# Arginine (entries 1 to 288 of 865)

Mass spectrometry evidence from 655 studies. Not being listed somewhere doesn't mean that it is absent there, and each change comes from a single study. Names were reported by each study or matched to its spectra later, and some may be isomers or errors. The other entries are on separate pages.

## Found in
blood plasma (Homo sapiens)	65 studies
blood serum (Homo sapiens)	35 studies
blood serum (Mus musculus)	31 studies
blood plasma (Mus musculus)	26 studies
feces (Mus musculus)	22 studies
liver (Mus musculus)	22 studies
feces (Homo sapiens)	16 studies
heart (Mus musculus)	16 studies
urine (Homo sapiens)	12 studies
kidney (Mus musculus)	11 studies
cultured cells (Escherichia coli)	10 studies
cecal contents (Mus musculus)	10 studies
blood plasma (Rattus norvegicus)	10 studies
lung (Mus musculus)	9 studies
brain (Mus musculus)	7 studies
skeletal muscle (Mus musculus)	7 studies
gastrocnemius muscle (Mus musculus)	7 studies
K562 cells (Homo sapiens)	6 studies
spleen (Mus musculus)	6 studies
infected red blood cells (Plasmodium falciparum with Homo sapiens)	6 studies
saliva (Homo sapiens)	5 studies
MDA-MB-231 cells (Homo sapiens)	5 studies
red blood cells (Homo sapiens)	5 studies
cerebrospinal fluid (Homo sapiens)	5 studies
bone marrow-derived macrophages (Mus musculus)	5 studies
cerebrospinal fluid (Mus musculus)	5 studies
hippocampus (Mus musculus)	5 studies
liver (Rattus norvegicus)	5 studies
feces (microbial community with Mus musculus)	5 studies
feces (microbial community with Homo sapiens)	5 studies
HEK293T cells (Homo sapiens)	4 studies
blood (Homo sapiens)	4 studies
A549 cells (Homo sapiens)	4 studies
liver (Homo sapiens)	4 studies
left ventricle (Homo sapiens)	4 studies
urine (Mus musculus)	4 studies
blood serum (Rattus norvegicus)	4 studies
cultured cells (Saccharomyces cerevisiae)	4 studies
stool (Homo sapiens)	3 studies
breast milk (Homo sapiens)	3 studies
skeletal muscle (Homo sapiens)	3 studies
MCF7 cells (Homo sapiens)	3 studies
cultured cells (Komagataella phaffii)	3 studies
retina (Mus musculus)	3 studies
small intestine contents (Mus musculus)	3 studies
brown adipose tissue (Mus musculus)	3 studies
CD8+ T cells (Mus musculus)	3 studies
quadriceps muscle (Mus musculus)	3 studies
colon (Mus musculus)	3 studies
cecum (Mus musculus)	3 studies
feces (Rattus norvegicus)	3 studies
hippocampus (Rattus norvegicus)	3 studies
shoot (Arabidopsis thaliana)	2 studies
seedling (Arabidopsis thaliana)	2 studies
whole plant (Arabidopsis thaliana)	2 studies
skeletal muscle (Bos taurus)	2 studies
blood serum (Canis lupus familiaris)	2 studies
larva (Danio rerio)	2 studies
liver (Danio rerio)	2 studies
whole body (Drosophila melanogaster)	2 studies
cultured cells (Fusobacterium nucleatum)	2 studies
breast cancer cell lines (Homo sapiens)	2 studies
kidney cancer cell lines (Homo sapiens)	2 studies
liver cancer cell lines (Homo sapiens)	2 studies
prostate cancer cell lines (Homo sapiens)	2 studies
AML cell lines (Homo sapiens)	2 studies
pluripotent stem cells (Homo sapiens)	2 studies
induced neurons (Homo sapiens)	2 studies
multiple myeloma cells (Homo sapiens)	2 studies
CAR T cells (Homo sapiens)	2 studies
HT-1080 cells (Homo sapiens)	2 studies
xenograft tumor (Homo sapiens with Mus musculus)	2 studies
U2OS cells (Homo sapiens)	2 studies
BT-474 cells (Homo sapiens)	2 studies
A375 cells (Homo sapiens)	2 studies
right ventricle (Homo sapiens)	2 studies
embryo (Hordeum vulgare)	2 studies
leaf (Lactuca sativa)	2 studies
tumor interstitial fluid (Mus musculus)	2 studies
esophagus (Mus musculus)	2 studies
small intestine (Mus musculus)	2 studies
blood (Mus musculus)	2 studies
thymus (Mus musculus)	2 studies
placenta (Mus musculus)	2 studies
RAW264.7 cells (Mus musculus)	2 studies
soleus muscle (Mus musculus)	2 studies
heart ventricle (Mus musculus)	2 studies
CD4+ T cells (Mus musculus)	2 studies
peritoneal macrophages (Mus musculus)	2 studies
red blood cells (Mus musculus)	2 studies
cerebral cortex (Mus musculus)	2 studies
colon contents (Mus musculus)	2 studies
frontal cortex (Mus musculus)	2 studies
cortex (Mus musculus)	2 studies
leaf (Oryza sativa)	2 studies
cecum (Rattus norvegicus)	2 studies
right ventricle (Rattus norvegicus)	2 studies
cultured cells (Streptococcus mutans)	2 studies
seawater (microbial community)	2 studies
surface seawater (microbial community)	2 studies
eggs (Aedes albopictus)	1 study
dried bulb powder (Allium cepa)	1 study
onion (Allium cepa)	1 study
edible part (Allium cepa)	1 study
bulb (Allium sativum)	1 study
edible part (Allium sativum)	1 study
whole animal (Aphaenogaster picea)	1 study
whole body (Apis mellifera)	1 study
gut (Apis mellifera)	1 study
brain (Apis mellifera)	1 study
mixed tissues (Ardisia japonica)	1 study
merozoites (Babesia divergens)	1 study
cultured cells (Bacillus subtilis)	1 study
cultured cells (Bacteroides fragilis)	1 study
cultured cells (Bacteroides thetaiotaomicron)	1 study
gill (Bathymodiolus puteoserpentis)	1 study
edible part (Beta vulgaris)	1 study
blood serum (Bos taurus)	1 study
hypocotyl explant (Brassica napus)	1 study
whole animal (Caenorhabditis elegans)	1 study
L1 larva (Caenorhabditis elegans)	1 study
several tissues (Callistemon rigidus)	1 study
dark tea (Camellia sinensis)	1 study
plant tissue (Camellia sinensis)	1 study
cultured cells (Candida albicans)	1 study
MDCK cells (Canis lupus familiaris)	1 study
blood plasma (Canis lupus familiaris)	1 study
multiple tissues (Canna indica)	1 study
blood plasma (Capra hircus)	1 study
milk (Capra hircus)	1 study
edible part (Capsicum annuum)	1 study
mixed tissues (Carica papaya)	1 study
protonema (Ceratodon purpureus)	1 study
feces (Ceratotherium simum simum)	1 study
hemolymph (Cherax tenuimanus)	1 study
cultured cells (Chlorogloeopsis fritschii)	1 study
edible part (Cicer arietinum)	1 study
fruit (Citrus paradisi)	1 study
orange (Citrus sinensis)	1 study
plant tissue (Clematis chinensis)	1 study
plant tissue (Coptis chinensis)	1 study
several tissues (Coriandrum sativum)	1 study
mother bulb (Corydalis yanhusuo)	1 study
son bulb (Corydalis yanhusuo)	1 study
plant tissue (Cyperus rotundus)	1 study
plant extract (Cyrtopodium glutiniferum)	1 study
embryo (Danio rerio)	1 study
brain (Danio rerio)	1 study
eye (Danio rerio)	1 study
fin (Danio rerio)	1 study
heart (Danio rerio)	1 study
intestine (Danio rerio)	1 study
muscle (Danio rerio)	1 study
blood serum (Danio rerio)	1 study
edible part (Daucus carota)	1 study
larva (Drosophila melanogaster)	1 study
head (Drosophila melanogaster)	1 study
whole body (Drosophila pseudoobscura)	1 study
whole body (Drosophila sechellia)	1 study
whole body (Drosophila simulans)	1 study
cultured cells (Eggerthella lenta)	1 study
fruit (Eriobotrya japonica)	1 study
plant tissue (Erythrina variegata)	1 study
cultured cells (Fischerella muscicola)	1 study
cultured cells (Fragilariopsis cylindrus)	1 study
plant tissue (Glycine max)	1 study
edible part (Glycine max)	1 study
latex (Hevea brasiliensis)	1 study
autonomic ganglia cancer cell lines (Homo sapiens)	1 study
biliary tract cancer cell lines (Homo sapiens)	1 study
bone cancer cell lines (Homo sapiens)	1 study
central nervous system cancer cell lines (Homo sapiens)	1 study
endometrium cancer cell lines (Homo sapiens)	1 study
haematopoietic and lymphoid cancer cell lines (Homo sapiens)	1 study
large intestine cancer cell lines (Homo sapiens)	1 study
lung cancer cell lines (Homo sapiens)	1 study
esophagus cancer cell lines (Homo sapiens)	1 study
ovary cancer cell lines (Homo sapiens)	1 study
pancreas cancer cell lines (Homo sapiens)	1 study
pleura cancer cell lines (Homo sapiens)	1 study
salivary gland cancer cell lines (Homo sapiens)	1 study
skin cancer cell lines (Homo sapiens)	1 study
soft tissue cancer cell lines (Homo sapiens)	1 study
stomach cancer cell lines (Homo sapiens)	1 study
thyroid cancer cells (Homo sapiens)	1 study
upper aerodigestive tract cancer cell lines (Homo sapiens)	1 study
urinary tract cancer cells (Homo sapiens)	1 study
infant stool (Homo sapiens)	1 study
PLC cells (Homo sapiens)	1 study
peripheral blood myeloid cells (Homo sapiens)	1 study
tumor-infiltrating myeloid cells (Homo sapiens)	1 study
cord blood serum (Homo sapiens)	1 study
meconium (Homo sapiens)	1 study
vaginal fluid (Homo sapiens)	1 study
colon (Homo sapiens)	1 study
SNU-668 cells (Homo sapiens)	1 study
natural killer cells (Homo sapiens)	1 study
scalp (Homo sapiens)	1 study
Jurkat cells (Homo sapiens)	1 study
glioblastoma stem cells (Homo sapiens)	1 study
keratinocytes (Homo sapiens)	1 study
melanoma cells (Homo sapiens)	1 study
sputum (Homo sapiens)	1 study
pancreatic cyst fluid (Homo sapiens)	1 study
BeWo cells (Homo sapiens)	1 study
bone marrow plasma (Homo sapiens)	1 study
HT-29 cells (Homo sapiens)	1 study
HepG2 cells (Homo sapiens)	1 study
B-cell ALL cell lines (Homo sapiens)	1 study
B-cell lymphoma cell lines (Homo sapiens)	1 study
CML cell lines (Homo sapiens)	1 study
Ewing sarcoma cell lines (Homo sapiens)	1 study
T-cell ALL cell lines (Homo sapiens)	1 study
T-cell lymphoma cell lines (Homo sapiens)	1 study
bile duct cancer cell lines (Homo sapiens)	1 study
chondrosarcoma cell lines (Homo sapiens)	1 study
colorectal cancer cell lines (Homo sapiens)	1 study
endometrial cancer cell lines (Homo sapiens)	1 study
esophageal cancer cell lines (Homo sapiens)	1 study
giant cell tumor cells (Homo sapiens)	1 study
glioma cells (Homo sapiens)	1 study
other leukemia cell lines (Homo sapiens)	1 study
NSCLC cell lines (Homo sapiens)	1 study
small cell lung cancer cells (Homo sapiens)	1 study
Burkitt lymphoma cell lines (Homo sapiens)	1 study
diffuse large B-cell lymphoma cell lines (Homo sapiens)	1 study
Hodgkin lymphoma cell lines (Homo sapiens)	1 study
medulloblastoma cell lines (Homo sapiens)	1 study
melanoma cell lines (Homo sapiens)	1 study
mesothelioma cell lines (Homo sapiens)	1 study
neuroblastoma cell lines (Homo sapiens)	1 study
osteosarcoma cell lines (Homo sapiens)	1 study
ovarian cancer cell lines (Homo sapiens)	1 study
pancreatic cancer cell lines (Homo sapiens)	1 study
skin fibroblasts (Homo sapiens)	1 study
cord blood plasma (Homo sapiens)	1 study
HTR-8/SVneo cells (Homo sapiens)	1 study
blood serum (Homo sapiens with Plasmodium falciparum)	1 study
fibroblasts (Homo sapiens)	1 study
platelets (Homo sapiens)	1 study
OVCAR-8 cells (Homo sapiens)	1 study
NCI/ADR-RES cells (Homo sapiens)	1 study
jejunum lumen (Homo sapiens)	1 study
melanoma xenograft tumor (Homo sapiens with Mus musculus)	1 study
blood platelets (Homo sapiens)	1 study
induced pluripotent stem cells (Homo sapiens)	1 study
lung progenitor cells (Homo sapiens)	1 study
HK-2 cells (Homo sapiens)	1 study
786-O cells (Homo sapiens)	1 study
786-M1A cells (Homo sapiens)	1 study
786-M2A cells (Homo sapiens)	1 study
HOG cells (Homo sapiens)	1 study
brain organoids (Homo sapiens)	1 study
monocyte-derived macrophages (Homo sapiens)	1 study
monocyte-derived macrophages (Homo sapiens with Leishmania donovani)	1 study
intestinal lumen (Homo sapiens)	1 study
neutrophils (Homo sapiens)	1 study
thyroid (Homo sapiens)	1 study
fallopian tube epithelial cells (Homo sapiens)	1 study
ovarian cancer cells (Homo sapiens)	1 study
UOK262 cells (Homo sapiens)	1 study
A549 cells (Homo sapiens with Rickettsia parkeri)	1 study
kidney perfusate (Homo sapiens)	1 study
ICC21 cells (Homo sapiens)	1 study
prostate tumor xenograft (Homo sapiens with Mus musculus)	1 study
peripheral blood mononuclear cells (Homo sapiens)	1 study
tumor-associated myeloid cells (Homo sapiens)	1 study
colorectal cancer cells (Homo sapiens)	1 study
esophagus (Homo sapiens)	1 study
cortical organoids (Homo sapiens)	1 study
CD8 CAR-T cells (Homo sapiens)	1 study
primary tumor (Homo sapiens)	1 study
metastatic tumor (Homo sapiens)	1 study
tear fluid (Homo sapiens)	1 study
glioblastoma cells (Homo sapiens)	1 study
JHOC-5 cells (Homo sapiens)	1 study
skin-derived cells (Homo sapiens)	1 study
CAL-120 cells (Homo sapiens)	1 study
HCC1806 cells (Homo sapiens)	1 study
Hs 578T cells (Homo sapiens)	1 study
MDA-MB-468 cells (Homo sapiens)	1 study
SUM159PT cells (Homo sapiens)	1 study
pulmonary artery smooth muscle cells (Homo sapiens)	1 study
MDA-MB-453 cells (Homo sapiens)	1 study
lymphoblastoid cells (Homo sapiens)	1 study
HEK293 cells (Homo sapiens)	1 study
iPSC-derived cardiomyocytes (Homo sapiens)	1 study
lung tumor (Homo sapiens)	1 study